# Drosophila melanogaster 40S ribosomal protein S24 (RpS24) [Q9W229]

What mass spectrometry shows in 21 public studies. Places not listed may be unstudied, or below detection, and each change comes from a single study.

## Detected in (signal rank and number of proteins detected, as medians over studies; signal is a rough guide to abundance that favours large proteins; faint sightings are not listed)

testis	rank 130 of 5700 (1 study)
prepupa	rank 380 of 6900 (1 study)
S2R+ cells	rank 350 of 4200 (1 study)
embryo	rank 290 of 1600 (1 study)
flight muscle	rank 400 of 2200 (1 study)
head	rank 650 of 5300 (3 studies, 420 to 940)
midgut	rank 340 of 1400 (3 studies, 290 to 780)
larva	rank 660 of 5100 (2 studies, 460 to 850)
whole body	rank 940 of 4900 (2 studies, 540 to 1300)
male accessory gland	rank 550 of 1500 (1 study)
S2 cells	rank 820 of 1400 (1 study)
S2 cells (Drosophila melanogaster with Cricket paralysis virus)	rank 910 of 1400 (1 study)
female reproductive tract	rank 1000 of 1700 (1 study)

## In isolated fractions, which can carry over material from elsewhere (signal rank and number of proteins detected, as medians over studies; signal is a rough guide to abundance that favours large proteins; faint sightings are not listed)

L2-4 cells, soluble nuclear extract	rank 16 of 3800 (1 study)
L2-4 cells, cytoplasm	rank 17 of 3300 (1 study)
L2-4 cells, final pellet	rank 19 of 3300 (1 study)
L2-4 cells, membranes	rank 27 of 3900 (1 study)
L2-4 cells, chromatin	rank 41 of 3400 (1 study)
embryo, nucleus	rank 54 of 3600 (1 study)
S2 cells, lipid droplets	rank 180 of 4100 (1 study)
embryo, nuclear matrix	rank 130 of 1300 (1 study)
Kc167 cells, nucleus	rank 280 of 3600 (1 study)

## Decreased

dissected guts of adult female Drosophila melanogaster | P. entomophila infection (16 h) vs uninfected | 1.7-fold (n=5)